## PP_2132 (Universal stress protein) in Pseudomonas putida [Q88L05]

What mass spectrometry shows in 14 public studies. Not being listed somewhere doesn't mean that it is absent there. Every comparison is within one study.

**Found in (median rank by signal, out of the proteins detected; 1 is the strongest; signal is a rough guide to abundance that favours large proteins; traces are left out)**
cultured cells  rank 620 of 2000 (14 studies, middle half 430 to 720)

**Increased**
gacA deletion vs parent strain [engineered Pseudomonas putida KT2440 strain 2162 cells]: 1.9x (n=4)
1 g/L isoprenol vs glucose [Pseudomonas putida KT2440 wild-type cells carrying plasmid pTE518]: 2.3x (n=2)
2 g/L isoprenol vs glucose [Pseudomonas putida KT2440 wild-type cells carrying plasmid pTE518]: 2.5x (n=2)
24 h vs 8 h in tubes [Pseudomonas putida KT2440 engineered strain 2595]: 1.7x (n=3)
48 h vs 8 h in tubes [Pseudomonas putida KT2440 engineered strain 2595]: 1.9x (n=3)
CRISPRi PP_0812+PP_0813+PP_1317 vs control strain [Pseudomonas putida KT2440 CRISPRi strains engineered for isoprenol production]: 1.6x (n=3)

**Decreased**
p-coumarate added to D-alanine and L-malate vs D-alanine and L-malate alone [engineered Pseudomonas putida KT2440 strain grown in M9 minimal medium]: 1.6x (n=3)
50 uM PQQ vs DMSO, start-phase culture [Pseudomonas putida KT2440 cells]: 2x (n=4)
acetate-evolved clone vs parental strain, both grown in 100 mM acetate [genome-reduced Pseudomonas putida KT2440 SEM1.4 cells grown on acetate minimal medium]: 5.5x (n=4)